**Small ribosomal subunit protein RACK1z (RACK1A), Oryza sativa [P49027]**

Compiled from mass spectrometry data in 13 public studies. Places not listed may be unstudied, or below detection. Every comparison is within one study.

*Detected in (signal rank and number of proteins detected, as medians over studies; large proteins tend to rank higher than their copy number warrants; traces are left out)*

- cultured cells | rank 28 of 1900 (1 study)
- shoot | rank 84 of 4300 (1 study)
- shoot (Oryza sativa with Rhizoctonia solani) | rank 87 of 4300 (1 study)
- leaf | rank 160 of 4500 (8 studies, middle half 110 to 340)
- seed | rank 190 of 6000 (1 study)
- seedling | rank 230 of 4200 (1 study)
- leaf (Oryza sativa with Magnaporthe oryzae) | rank 180 of 2300 (1 study)
- leaf (Oryza sativa with Schizotetranychus oryzae) | rank 110 of 510 (1 study)
- anther | rank 330 of 1700 (1 study)

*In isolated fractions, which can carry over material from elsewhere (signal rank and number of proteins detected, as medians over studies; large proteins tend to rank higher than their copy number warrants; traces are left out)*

- mature grain, starch granules | rank 76 of 1200 (1 study)
- shoot, extracellular vesicles (Oryza sativa with Rhizoctonia solani) | rank 240 of 3300 (1 study)
- shoot, extracellular vesicles | rank 310 of 3900 (1 study)